Title: Bacterial hemolysin-like protein (At3g25470) in Arabidopsis thaliana

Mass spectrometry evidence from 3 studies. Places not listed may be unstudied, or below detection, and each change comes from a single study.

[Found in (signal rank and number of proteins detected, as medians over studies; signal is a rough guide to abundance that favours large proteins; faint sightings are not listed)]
• whole plant; no. 2600 of 10000 (1 study)

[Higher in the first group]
• 150 mM NaCl for 2 days vs untreated, in Col-0, in seedlings of Arabidopsis thaliana Col-0: 1.8× (n=3)

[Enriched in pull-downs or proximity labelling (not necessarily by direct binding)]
• mtIF3-HA pull-down vs wild-type control pull-down, in anti-HA pull-downs from mitochondria purified from Arabidopsis thaliana: quantified only in mtIF3-HA (n=2)